Arginine kinase, putative (Tc00.1047053507241.30), Trypanosoma cruzi [Q4CWA5]

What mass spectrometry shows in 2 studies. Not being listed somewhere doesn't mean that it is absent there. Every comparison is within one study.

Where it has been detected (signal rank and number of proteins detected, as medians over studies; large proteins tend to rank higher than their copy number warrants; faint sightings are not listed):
trypomastigotes — #65 of 3400 (1 study)
epimastigotes — #190 of 7500 (1 study)
cultured cells — #180 of 1900 (1 study)
amastigotes — #910 of 4700 (1 study)